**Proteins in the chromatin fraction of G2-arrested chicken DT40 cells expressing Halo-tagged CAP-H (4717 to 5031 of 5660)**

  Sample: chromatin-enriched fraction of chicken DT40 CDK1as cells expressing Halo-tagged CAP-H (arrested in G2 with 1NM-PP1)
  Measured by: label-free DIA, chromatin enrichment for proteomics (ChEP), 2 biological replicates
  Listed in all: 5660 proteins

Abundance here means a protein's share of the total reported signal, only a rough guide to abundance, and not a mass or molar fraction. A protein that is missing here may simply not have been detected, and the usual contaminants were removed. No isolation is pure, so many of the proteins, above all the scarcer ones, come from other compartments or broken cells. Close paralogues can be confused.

Mitogen-activated protein kinase (LOC100858386): 5.8 ppm, detected in 1 of 2; REST corepressor 3 (RCOR3): 5.8 ppm, detected in 1 of 2; vesicle-fusing ATPase (SPATA5): 5.8 ppm, detected in 1 of 2; Kinesin family member 14 (KIF14): 5.8 ppm, detected in 1 of 2; Ubiquitin conjugating enzyme E2 R2 (UBE2R2): 5.8 ppm, detected in 1 of 2; ethanolamine kinase (CHKA): 5.8 ppm, detected in 1 of 2; Thyroid hormone receptor interactor 11 (TRIP11): 5.8 ppm, detected in 1 of 2; CD5 molecule (CD5): 5.8 ppm, detected in 1 of 2; Protein YIF1 (YIF1B): 5.8 ppm, detected in 1 of 2; Cell division cycle associated 4 (CDCA4): 5.8 ppm, detected in 1 of 2; Acyl-CoA dehydrogenase family member 11 (A0A8V0Z9H7): 5.8 ppm, detected in 1 of 2; non-specific serine/threonine protein kinase (STK16): 5.8 ppm, detected in 1 of 2; C2orf69 homolog (C2orf69): 5.8 ppm, detected in 1 of 2; TLE family member 5, transcriptional modulator (AES): 5.8 ppm, detected in 1 of 2; 1-alkyl-2-acetylglycerophosphocholine esterase (PAFAH2): 5.8 ppm, detected in 1 of 2; N-terminal asparagine amidase (NTAN1): 5.8 ppm, detected in 1 of 2; Large ribosomal subunit protein uL15m (MRPL15): 5.7 ppm; Alpha-methylacyl-CoA racemase (AMACR): 5.7 ppm, detected in 1 of 2; Coiled-coil-helix-coiled-coil-helix domain containing 10 (CHCHD10): 5.7 ppm, detected in 1 of 2; Reticulocalbin 2 (RCN2): 5.7 ppm, detected in 1 of 2; ADP-ribosylation factor-like protein 8B (ARL8B): 5.7 ppm, detected in 1 of 2; DnaJ heat shock protein family (Hsp40) member B12 (DNAJB12): 5.7 ppm, detected in 1 of 2; Methyltransferase like 23 (METTL23): 5.7 ppm, detected in 1 of 2; DALR anticodon binding domain containing 3 (DALRD3): 5.7 ppm; ADP ribosylation factor interacting protein 2 (ARFIP2): 5.7 ppm; Coiled-coil domain containing 117 (CCDC117): 5.7 ppm, detected in 1 of 2; Mitochondrial import receptor subunit TOM22 homolog (TOMM22): 5.6 ppm, detected in 1 of 2.
NADH dehydrogenase [ubiquinone] 1 alpha subcomplex subunit 5 (NDUFA5): 5.6 ppm, detected in 1 of 2; Oral cancer overexpressed 1 (ORAOV1): 5.6 ppm, detected in 1 of 2; SEC14 like lipid binding 1 (SEC14L1): 5.6 ppm, detected in 1 of 2; Nonsense-mediated mRNA decay factor (SMG5): 5.6 ppm, detected in 1 of 2; WD repeat and FYVE domain containing 1 (WDFY1): 5.6 ppm, detected in 1 of 2; Gamma-tubulin complex component (TUBGCP5): 5.6 ppm, detected in 1 of 2; Myotubularin (MTM1): 5.6 ppm, detected in 1 of 2; Leucine-rich repeat flightless-interacting protein 2 (LRRFIP2): 5.6 ppm, detected in 1 of 2; 5'-(N(7)-methylguanosine 5'-triphospho)-[mRNA] hydrolase (DCP1A): 5.6 ppm, detected in 1 of 2; RUS family member 1 (LOC121108155): 5.6 ppm; Regulatory associated protein of MTOR complex 1 (RPTOR): 5.6 ppm, detected in 1 of 2; TEN1 CST complex subunit (TEN1): 5.6 ppm, detected in 1 of 2; Retinoic acid receptor alpha (RARA): 5.6 ppm; Thiosulfate sulfurtransferase like domain containing 2 (TSTD2): 5.6 ppm; Ig-like domain-containing protein (LOC101748032): 5.6 ppm, detected in 1 of 2; Transforming growth factor-beta-induced protein ig-h3 (TGFBI): 5.6 ppm, detected in 1 of 2; ADP ribosylation factor like GTPase 5A (ARL5A): 5.6 ppm, detected in 1 of 2; Mitochondrial ribosomal protein L27 (MRPL27): 5.6 ppm, detected in 1 of 2; Proteolipid protein 2 (PLP2): 5.6 ppm, detected in 1 of 2; Peptide deformylase (A0A3Q3AMM4): 5.6 ppm, detected in 1 of 2; Malic enzyme (LOC121108229): 5.6 ppm; Helicase with zinc finger (HELZ): 5.6 ppm, detected in 1 of 2; ETS variant 6 (ETV6): 5.5 ppm, detected in 1 of 2; Uncharacterized protein (A0A8V1A7U3): 5.5 ppm; Transmembrane protein 97 (TMEM97): 5.5 ppm, detected in 1 of 2; Choline/ethanolaminephosphotransferase 1 (CEPT1): 5.5 ppm, detected in 1 of 2; 28S ribosomal protein S24, mitochondrial (MRPS24): 5.5 ppm, detected in 1 of 2.
Exostosin glycosyltransferase 2 (EXT2): 5.5 ppm, detected in 1 of 2; Dynactin subunit 4 (DCTN4): 5.5 ppm, detected in 1 of 2; RUN and SH3 domain containing 1 (RUSC1): 5.5 ppm, detected in 1 of 2; Guanylate kinase 1 (A0A8V1ACL2): 5.4 ppm, detected in 1 of 2; CD1c molecule (CD1C): 5.4 ppm; Serpin peptidase inhibitor, clade B (ovalbumin), member 6 (SERPINB10A): 5.4 ppm; Exocyst complex component (EXOC6): 5.4 ppm, detected in 1 of 2; Inositol-tetrakisphosphate 1-kinase (ITPK1): 5.4 ppm, detected in 1 of 2; Uncharacterized protein (GOLPH3): 5.4 ppm, detected in 1 of 2; CDP-diacylglycerol--inositol 3-phosphatidyltransferase (A0A8V0X6Q3): 5.4 ppm, detected in 1 of 2; tRNA (adenine(58)-N(1))-methyltransferase (TRMT61B): 5.4 ppm, detected in 1 of 2; Rho GTPase activating protein 10 (ARHGAP10): 5.4 ppm, detected in 1 of 2; HECT-type E3 ubiquitin transferase (NEDD4L): 5.4 ppm, detected in 1 of 2; PCNA-interacting partner (PARPBP): 5.4 ppm; F-box only protein (FBXO9): 5.4 ppm, detected in 1 of 2; WASH complex subunit 1 (WASHC1): 5.4 ppm, detected in 1 of 2; ALMS motif domain-containing protein (CEP295): 5.4 ppm, detected in 1 of 2; Alpha-amylase (AMY1A): 5.4 ppm; SprT-like domain-containing protein (GCNA): 5.4 ppm, detected in 1 of 2; phosphatidylinositol-3,4-bisphosphate 4-phosphatase (INPP4A): 5.4 ppm, detected in 1 of 2; C2orf42 homolog (C2orf42): 5.4 ppm, detected in 1 of 2; Ubiquitin carboxyl-terminal hydrolase (USP45): 5.4 ppm; Acetyl-CoA acyltransferase 2 (ACAA2): 5.4 ppm, detected in 1 of 2; Guanine nucleotide-binding protein subunit gamma (GNG7): 5.4 ppm, detected in 1 of 2; BTB domain containing 1 (BTBD1): 5.4 ppm, detected in 1 of 2; F-box and leucine rich repeat protein 17 (A0A8V0Y8A5): 5.3 ppm, detected in 1 of 2; Electron transfer flavoprotein-ubiquinone oxidoreductase (ETFDH): 5.3 ppm, detected in 1 of 2.
Guanine nucleotide-binding protein G(i) subunit alpha-3 (Galphai3): 5.3 ppm, detected in 1 of 2; Retinoic acid receptor gamma (LOC107051537): 5.3 ppm, detected in 1 of 2; AMMECR1 like (AMMECR1L): 5.3 ppm, detected in 1 of 2; Integrin beta 1 binding protein 3 (ITGB1BP3): 5.3 ppm, detected in 1 of 2; Rab-GAP TBC domain-containing protein (LOC121108721): 5.3 ppm, detected in 1 of 2; acetyl-CoA carboxylase (ACACB): 5.3 ppm, detected in 1 of 2; Ribonuclease P/MRP subunit p25 like (RPP25L): 5.3 ppm, detected in 1 of 2; Kruppel like factor 11 (KLF11): 5.3 ppm, detected in 1 of 2; Adenosine deaminase like (ADAL): 5.3 ppm, detected in 1 of 2; thiamine diphosphokinase (TPK1): 5.3 ppm, detected in 1 of 2; Putative nuclease HARBI1 (HARBI1): 5.3 ppm; RAB39B, member RAS oncogene family (RAB39B): 5.3 ppm; FIG4 phosphoinositide 5-phosphatase (FIG4): 5.3 ppm, detected in 1 of 2; AIG1-type G domain-containing protein (GIMAP7L5): 5.2 ppm, detected in 1 of 2; Myosin IF (MYO1F): 5.2 ppm, detected in 1 of 2; Zinc finger and BTB domain containing 24 (ZBTB24): 5.2 ppm, detected in 1 of 2; tRNA methyltransferase 10 homolog C (TRMT10C): 5.2 ppm, detected in 1 of 2; TATA box-binding protein-associated factor RNA polymerase I subunit D (TAF1D): 5.2 ppm, detected in 1 of 2; Tripartite motif containing 37 (TRIM37): 5.2 ppm, detected in 1 of 2; FLII, actin remodeling protein (FLII): 5.2 ppm, detected in 1 of 2; Acyl-CoA thioesterase 9 (ACOT9): 5.2 ppm, detected in 1 of 2; Protein fem-1 homolog B (FEM1B): 5.2 ppm, detected in 1 of 2; Transcription factor MafG (MAFG): 5.2 ppm, detected in 1 of 2; Putative glutathione-specific gamma-glutamylcyclotransferase 2 (chac2): 5.2 ppm, detected in 1 of 2; Insulin receptor substrate 4 (IRS4): 5.2 ppm; Inositol hexakisphosphate and diphosphoinositol-pentakisphosphate kinase (PPIP5K2): 5.2 ppm, detected in 1 of 2; Protein kinase domain-containing protein (LOC100857512): 5.2 ppm.
AVL9 cell migration associated (AVL9): 5.2 ppm, detected in 1 of 2; FCH and mu domain containing endocytic adaptor 1 (LOC101748987): 5.2 ppm, detected in 1 of 2; Synaptosome associated protein 91 (SNAP91): 5.2 ppm, detected in 1 of 2; protein-ribulosamine 3-kinase (FN3KRP): 5.2 ppm, detected in 1 of 2; Angiopoietin like 3 (ANGPTL3): 5.1 ppm, detected in 1 of 2; Aspartate beta-hydroxylase (ASPH): 5.1 ppm, detected in 1 of 2; tRNA (uracil-O(2)-)-methyltransferase (TRMT44): 5.1 ppm; Transmembrane protein 70, mitochondrial (TMEM70): 5.1 ppm, detected in 1 of 2; ORC ubiquitin ligase 1 (RNF219): 5.1 ppm, detected in 1 of 2; Syncoilin, intermediate filament protein (SYNC): 5.1 ppm, detected in 1 of 2; Ligand dependent nuclear receptor corepressor like (LCORL): 5.1 ppm, detected in 1 of 2; Heat shock factor-binding protein 1 (HSBP1): 5.1 ppm, detected in 1 of 2; Anaphase-promoting complex subunit 4 WD40 domain-containing protein (DCAF11): 5.1 ppm, detected in 1 of 2; Family with sequence similarity 91 member A1 (FAM91A1): 5.1 ppm, detected in 1 of 2; COMM domain containing 9 (COMMD9): 5.1 ppm, detected in 1 of 2; Fibrinogen beta chain (FGB): 5.1 ppm, detected in 1 of 2; Myb/SANT DNA binding domain containing 4 with coiled-coils (MSANTD4): 5.1 ppm, detected in 1 of 2; Kelch-like protein 7 (KLHL7): 5 ppm, detected in 1 of 2; Thiosulfate sulfurtransferase (TST): 5 ppm, detected in 1 of 2; Cytochrome c oxidase subunit 6C (COX6C): 5 ppm, detected in 1 of 2; MICOS complex subunit (APOO): 5 ppm, detected in 1 of 2; MutL homolog 3 (MLH3): 5 ppm, detected in 1 of 2; Exocyst complex component 7 (EXOC7): 5 ppm, detected in 1 of 2; Secretion regulating guanine nucleotide exchange factor (SERGEF): 5 ppm, detected in 1 of 2; Cilia and flagella associated protein 99 (CFAP99): 5 ppm, detected in 1 of 2; D-aminoacyl-tRNA deacylase (DTD1): 5 ppm; G protein subunit beta 4 (GNB4): 5 ppm, detected in 1 of 2.
Calponin-homology (CH) domain-containing protein (LRCH3): 5 ppm, detected in 1 of 2; Protein tyrosine phosphatase type IVA 1 (PTP4A1): 5 ppm, detected in 1 of 2; Armadillo like helical domain containing 3 (ARMH3): 5 ppm, detected in 1 of 2; Voltage-dependent L-type calcium channel subunit beta-1 (CACNB1): 5 ppm, detected in 1 of 2; Rotatin (RTTN): 5 ppm, detected in 1 of 2; Zinc finger-containing ubiquitin peptidase 1 (ZUFSP): 4.9 ppm, detected in 1 of 2; Atlastin GTPase 2 (ATL2): 4.9 ppm, detected in 1 of 2; SH3 domain-containing protein (A0A8V0XKN9): 4.9 ppm, detected in 1 of 2; Centrosomal protein 126 (CEP126): 4.9 ppm, detected in 1 of 2; Large ribosomal subunit protein bL19m (MRPL19): 4.9 ppm, detected in 1 of 2; Fanconi anemia complementation group L (FANCL): 4.9 ppm, detected in 1 of 2; DUF3456 domain-containing protein (CNPY2): 4.9 ppm, detected in 1 of 2; Dynein light chain (DNAL4): 4.9 ppm, detected in 1 of 2; Protein odr-4 homolog (ODR4): 4.9 ppm, detected in 1 of 2; DCN1-like protein (DCUN1D2): 4.9 ppm, detected in 1 of 2; Rabaptin, RAB GTPase binding effector protein 1 (RABEP1): 4.9 ppm, detected in 1 of 2; Synaptopodin 2 like (SYNPO2L): 4.9 ppm, detected in 1 of 2; catechol O-methyltransferase (COMT): 4.9 ppm, detected in 1 of 2; Tropomyosin alpha-1 chain (TPM1): 4.9 ppm, detected in 1 of 2; Coiled-coil domain containing 88A (CCDC88A): 4.9 ppm, detected in 1 of 2; C2 domain containing 3 centriole elongation regulator (C2CD3): 4.9 ppm, detected in 1 of 2; Thioredoxin domain containing 15 (TXNDC15): 4.9 ppm; Homocysteine inducible ER protein with ubiquitin like domain 1 (HERPUD1): 4.9 ppm, detected in 1 of 2; Cullin 7 (LOC421255): 4.9 ppm, detected in 1 of 2; Tubulin beta chain (TUBB1): 4.9 ppm, detected in 1 of 2; Phosphoseryl-tRNA kinase (PSTK): 4.9 ppm, detected in 1 of 2; Exocyst complex component 5 (EXOC5): 4.8 ppm, detected in 1 of 2.
Heme-binding protein 1 (LOC107052850): 4.8 ppm, detected in 1 of 2; Ataxin 1 like (ATXN1L): 4.8 ppm, detected in 1 of 2; Phosphatidate cytidylyltransferase (CDS2): 4.8 ppm, detected in 1 of 2; Acylamino-acid-releasing enzyme (APEH): 4.8 ppm, detected in 1 of 2; RAB9A, member RAS onco family (RAB9A): 4.8 ppm, detected in 1 of 2; Phosphatidylinositol-3,4,5-trisphosphate 3-phosphatase (TPTE): 4.8 ppm, detected in 1 of 2; Basigin (BSG): 4.8 ppm, detected in 1 of 2; Zinc finger CCCH-type containing 7B (ZC3H7B): 4.8 ppm, detected in 1 of 2; Transcription factor Dp-2 (TFDP2): 4.8 ppm; Target of rapamycin complex subunit lst8 (MLST8): 4.8 ppm, detected in 1 of 2; KRAB domain-containing protein (CTC-575C13.4): 4.8 ppm, detected in 1 of 2; Mitochondrial ribosomal protein S17 (MRPS17): 4.8 ppm; Ragulator complex protein LAMTOR3 (LAMTOR3): 4.7 ppm, detected in 1 of 2; DNA repair protein (XRCC3): 4.7 ppm, detected in 1 of 2; ATP-dependent DNA helicase PIF1 (PIF1): 4.7 ppm, detected in 1 of 2; General transcription factor IIH subunit 5 (GTF2H5): 4.7 ppm; Solute carrier family 12 member 7 (SLC12A7): 4.7 ppm, detected in 1 of 2; SCY1 like pseudokinase 2 (SCYL2): 4.7 ppm, detected in 1 of 2; Tyrosine-protein phosphatase domain-containing protein (A0A8V1AJI2): 4.7 ppm, detected in 1 of 2; HMG-box containing 3 (HMGXB3): 4.7 ppm, detected in 1 of 2; HEAT repeat containing 5A (HEATR5A): 4.7 ppm, detected in 1 of 2; N-acetyltransferase domain-containing protein (LOC107056278): 4.7 ppm, detected in 1 of 2; Phosphatidylserine decarboxylase proenzyme, mitochondrial (PISD): 4.7 ppm, detected in 1 of 2; Ras-related protein Rab-11B (RAB11B): 4.7 ppm, detected in 1 of 2; Ligand of numb-protein X 2 (LOC101749023): 4.7 ppm, detected in 1 of 2; Tetratricopeptide repeat domain 21B (TTC21B): 4.7 ppm, detected in 1 of 2; Kinesin associated protein 3 (KIFAP3): 4.7 ppm.
Dihydroxyacetone phosphate acyltransferase (GNPAT): 4.7 ppm, detected in 1 of 2; Oxysterol-binding protein (OSBPL10): 4.7 ppm; RAB GTPase activating protein 1 (RABGAP1): 4.7 ppm, detected in 1 of 2; HEAT repeat-containing protein 6 (HEATR6): 4.7 ppm, detected in 1 of 2; CREB regulated transcription coactivator 1 (CRTC1): 4.6 ppm, detected in 1 of 2; Anaphase-promoting complex subunit CDC26 (CDC26): 4.6 ppm; polyribonucleotide nucleotidyltransferase (PNPT1): 4.6 ppm; 5'-AMP-activated protein kinase beta-2 non-catalytic subunit transcript variant 1 (PRKAB2): 4.6 ppm, detected in 1 of 2; Myosin XIX (MYO19): 4.6 ppm, detected in 1 of 2; SNF2 histone linker PHD RING helicase (SHPRH): 4.6 ppm; Large ribosomal subunit protein mL46 (MRPL46): 4.6 ppm, detected in 1 of 2; Epsin 3 (EPN3): 4.6 ppm, detected in 1 of 2; Securin (PTTG2): 4.6 ppm, detected in 1 of 2; Retinol dehydrogenase 14 (RDH14): 4.6 ppm, detected in 1 of 2; tRNA (guanine(10)-N(2))-methyltransferase TRMT11 (TRMT11): 4.6 ppm, detected in 1 of 2; Phosphatidylinositol glycan anchor biosynthesis class U (PIGU): 4.6 ppm, detected in 1 of 2; DNA polymerase subunit gamma-1 (POLG): 4.6 ppm, detected in 1 of 2; TBC1 domain family member 7 (TBC1D7): 4.5 ppm, detected in 1 of 2; Zinc transporter 6 (SLC30A6): 4.5 ppm, detected in 1 of 2; Glycine N-acyltransferase-like protein (LOC107049269): 4.5 ppm, detected in 1 of 2; WD repeat domain phosphoinositide-interacting protein 4 (WDR45): 4.5 ppm, detected in 1 of 2; non-specific serine/threonine protein kinase (CSNK1G2): 4.5 ppm, detected in 1 of 2; Copper transport protein ATOX1 (A0A8V0YNQ4): 4.5 ppm, detected in 1 of 2; F-box protein 42 (FBXO42): 4.5 ppm, detected in 1 of 2; Ganglioside induced differentiation associated protein 2 (GDAP2): 4.5 ppm, detected in 1 of 2; Phospholipid-transporting ATPase (ATP11A): 4.5 ppm, detected in 1 of 2; TNFAIP3 interacting protein 1 (TNIP1): 4.5 ppm, detected in 1 of 2.
Dynein light chain Tctex-type 1 (DYNLT1): 4.5 ppm, detected in 1 of 2; GRAM domain containing 4 (GRAMD4): 4.5 ppm, detected in 1 of 2; RAB, member of RAS onco family-like 2A (RABL2A): 4.5 ppm; Tudor domain containing 7 (TDRD7): 4.5 ppm, detected in 1 of 2; Zinc finger and BTB domain containing 33 (ZBTB33): 4.5 ppm, detected in 1 of 2; All-trans-retinol 13,14-reductase (RETSAT): 4.5 ppm, detected in 1 of 2; Zinc finger CCCH-type containing 12A (ZC3H12A): 4.4 ppm, detected in 1 of 2; proline--tRNA ligase (TTC4): 4.4 ppm, detected in 1 of 2; 2-(3-amino-3-carboxypropyl)histidine synthase subunit 1 (DPH1): 4.4 ppm, detected in 1 of 2; tRNA 4-demethylwyosine synthase (AdoMet-dependent) (TYW1): 4.4 ppm, detected in 1 of 2; diphosphoinositol-polyphosphate diphosphatase (NUDT3): 4.4 ppm, detected in 1 of 2; Aldehyde dehydrogenase (ALDH3A2): 4.4 ppm, detected in 1 of 2; F-box and leucine rich repeat protein 21 (FBXL21): 4.4 ppm; TELO2 interacting protein 2 (TTI2): 4.4 ppm, detected in 1 of 2; Sterile alpha motif domain containing 3 (SAMD3): 4.4 ppm, detected in 1 of 2; Leucine rich repeat containing 28 (LRRC28): 4.4 ppm; E3 ubiquitin-protein ligase parkin (PARK2): 4.4 ppm, detected in 1 of 2; Elongator complex protein 6 (ELP6): 4.4 ppm, detected in 1 of 2; FAST kinase domains 2 (FASTKD2): 4.4 ppm, detected in 1 of 2; Origin recognition complex subunit 1 (CC2D1A): 4.4 ppm, detected in 1 of 2; Ankyrin repeat family A member 2 (ANKRA2): 4.4 ppm, detected in 1 of 2; Poly(A) binding protein interacting protein 1 (PAIP1): 4.4 ppm, detected in 1 of 2; FA complementation group F (FANCF): 4.4 ppm, detected in 1 of 2; peptide-methionine (S)-S-oxide reductase (MSRA): 4.4 ppm, detected in 1 of 2; Secretory carrier-associated membrane protein (SCAMP3): 4.4 ppm, detected in 1 of 2; WAS/WASL interacting protein family member 2 (WIPF2): 4.4 ppm, detected in 1 of 2; Cyclin-dependent kinases regulatory subunit (CKS2): 4.4 ppm, detected in 1 of 2.
Intraflagellar transport 52 (IFT52): 4.4 ppm, detected in 1 of 2; Kinesin family member 7 (KIF7): 4.4 ppm, detected in 1 of 2; Serine/threonine-protein phosphatase 2A 55 kDa regulatory subunit B (PPP2R2C): 4.3 ppm, detected in 1 of 2; Mitochondrial ribosomal protein S2 (MRPS2): 4.3 ppm; TBC1 domain family member 1 (TBC1D1): 4.3 ppm, detected in 1 of 2; Sigma non-opioid intracellular receptor 1 (SIGMAR1): 4.3 ppm, detected in 1 of 2; TruB pseudouridine synthase family member 1 (A0A8V0ZNS1): 4.3 ppm, detected in 1 of 2; Uncharacterized protein (LOC416055): 4.3 ppm, detected in 1 of 2; Septin (SEPTIN14): 4.3 ppm, detected in 1 of 2; Forkhead box M1 (FOXM1): 4.3 ppm, detected in 1 of 2; Mitochondrial intermediate peptidase (MIPEP): 4.3 ppm, detected in 1 of 2; ATP synthase mitochondrial F1 complex assembly factor 1 (ATPAF1): 4.3 ppm, detected in 1 of 2; RAB24, member RAS onco family (RAB24): 4.2 ppm, detected in 1 of 2; WD repeat domain 81 (WDR81): 4.2 ppm, detected in 1 of 2; Eukaryotic translation elongation factor 1 epsilon 1 (EEF1E1): 4.2 ppm, detected in 1 of 2; ADP-ribosylation factor-related protein 1 (ARFRP1): 4.2 ppm, detected in 1 of 2; CCM2 scaffolding protein (CCM2): 4.2 ppm, detected in 1 of 2; UPF3B regulator of nonsense mediated mRNA decay (UPF3B): 4.2 ppm, detected in 1 of 2; Laccase domain containing 1 (LACC1): 4.2 ppm; Solute carrier family 25 member 12 (SLC25A12): 4.2 ppm, detected in 1 of 2; BTB domain-containing protein (RCBTB1): 4.2 ppm, detected in 1 of 2; Tetratricopeptide repeat protein 39B (TTC39B): 4.2 ppm, detected in 1 of 2; DNA-binding protein inhibitor ID-4 (Id1): 4.2 ppm, detected in 1 of 2; Musashi RNA binding protein 1 (MSI1): 4.2 ppm, detected in 1 of 2; F-box protein 4 (C5orf51): 4.2 ppm, detected in 1 of 2; RNA methyltransferase (BCDIN3D): 4.2 ppm, detected in 1 of 2; TNF receptor-associated factor (TRAF5): 4.2 ppm, detected in 1 of 2.
Fucose-1-phosphate guanylyltransferase (FPGT): 4.2 ppm, detected in 1 of 2; TUB like protein 3 (A0A8V0ZUG4): 4.2 ppm, detected in 1 of 2; Presenilin-associated rhomboid-like protein, mitochondrial (PARL): 4.2 ppm, detected in 1 of 2; WD repeat domain 11 (WDR11): 4.2 ppm, detected in 1 of 2; Small ribosomal subunit protein uS15m (MRPS15): 4.2 ppm, detected in 1 of 2; Neurobeachin like 2 (NBEAL2): 4.1 ppm, detected in 1 of 2; Protein unc-119 homolog A (UNC119): 4.1 ppm; Myosin light chain kinase 2, skeletal/cardiac muscle (MYLK2): 4.1 ppm, detected in 1 of 2; Intraflagellar transport 88 (IFT88): 4.1 ppm, detected in 1 of 2; Mitochondrial proton/calcium exchanger protein (LETM1): 4.1 ppm, detected in 1 of 2; Small nuclear RNA activating complex polypeptide 1 (SNAPC1): 4.1 ppm, detected in 1 of 2; Chromosome 1 open reading frame 109 (C23H1ORF109): 4.1 ppm, detected in 1 of 2; Mitochondrial import inner membrane translocase subunit Tim21 (TIMM21): 4.1 ppm, detected in 1 of 2; FAM83 N-terminal domain-containing protein (FAM83D): 4.1 ppm, detected in 1 of 2; NADH dehydrogenase [ubiquinone] 1 alpha subcomplex subunit 9, mitochondrial (NDUFA9): 4.1 ppm, detected in 1 of 2; Succinyl-CoA:glutarate-CoA transferase (SUGCT): 4.1 ppm, detected in 1 of 2; Histidine triad nucleotide binding protein 2 (HINT1): 4.1 ppm, detected in 1 of 2; Nuclear prelamin A recognition factor-like protein (NARFL): 4.1 ppm, detected in 1 of 2; NEK6-subfamily protein kinase (NEK7): 4.1 ppm, detected in 1 of 2; Regulator of microtubule dynamics protein 3 (RMDN3): 4.1 ppm, detected in 1 of 2; Kelch like family member 6 (KLHL6): 4.1 ppm, detected in 1 of 2; Pellino E3 ubiquitin protein ligase family member 3 (PELI3): 4.1 ppm, detected in 1 of 2; Lysophosphatidylcholine acyltransferase 1 (LPCAT1): 4.1 ppm, detected in 1 of 2; Cartilage oligomeric matrix protein (COMP): 4.1 ppm, detected in 1 of 2; Chloride intracellular channel protein 4 (CLIC4): 4.1 ppm, detected in 1 of 2; NADH dehydrogenase [ubiquinone] iron-sulfur protein 8, mitochondrial (NDUFS8): 4.1 ppm, detected in 1 of 2; Cytohesin 4 (CYTH4): 4.1 ppm, detected in 1 of 2.
UBX domain-containing protein 4 (UBXN4): 4.1 ppm, detected in 1 of 2; Regucalcin (RGN): 4.1 ppm, detected in 1 of 2; Sterol regulatory element-binding protein 1 (SREBF1): 4 ppm, detected in 1 of 2; THAP domain containing 7 (THAP8): 4 ppm, detected in 1 of 2; ADF-H domain-containing protein (LOC107056280): 4 ppm, detected in 1 of 2; Selenoprotein K (SELENOK): 4 ppm, detected in 1 of 2; Myosin motor domain-containing protein (A0A8V1AK17): 4 ppm, detected in 1 of 2; Asteroid homolog 1 (ASTE1): 4 ppm, detected in 1 of 2; Succinate-semialdehyde dehydrogenase (ALDH5A1): 4 ppm, detected in 1 of 2; MOB kinase activator 2 (MOB2): 4 ppm, detected in 1 of 2; phosphatidylinositol-3-phosphatase (MTMR6): 4 ppm, detected in 1 of 2; Oxysterol-binding protein (OSBPL2): 4 ppm, detected in 1 of 2; TNFAIP3 interacting protein 2 (TNIP2): 4 ppm, detected in 1 of 2; Transmembrane protein 101 (TMEM101): 4 ppm, detected in 1 of 2; Transmembrane emp24 domain-containing protein 10 (TMED10): 4 ppm, detected in 1 of 2; vitamin-K-epoxide reductase (warfarin-sensitive) (VKORC1L1): 4 ppm, detected in 1 of 2; Large ribosomal subunit protein mL42 (MRPL42): 3.9 ppm, detected in 1 of 2; Ubiquinol-cytochrome c reductase complex assembly factor 1 (UQCC1): 3.9 ppm, detected in 1 of 2.